# patl2, Protein PAT1 homolog 2, Xenopus laevis [Q4V7K4]

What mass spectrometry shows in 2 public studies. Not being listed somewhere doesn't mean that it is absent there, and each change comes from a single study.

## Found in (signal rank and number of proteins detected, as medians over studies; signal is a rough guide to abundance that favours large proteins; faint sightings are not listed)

oocytes [no. 1500 of 5100 (1 study)]

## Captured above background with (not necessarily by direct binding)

hnRNP antibody IP vs control IgG IP, in immunoprecipitates from size-exclusion void fractions of formaldehyde-crosslinked stage II Xenopus laevis oocyte lysate: 4× (n=4)
Staufen antibody IP vs control IgG IP, in immunoprecipitates from size-exclusion void fractions of formaldehyde-crosslinked stage II Xenopus laevis oocyte lysate: 5.5× (n=4)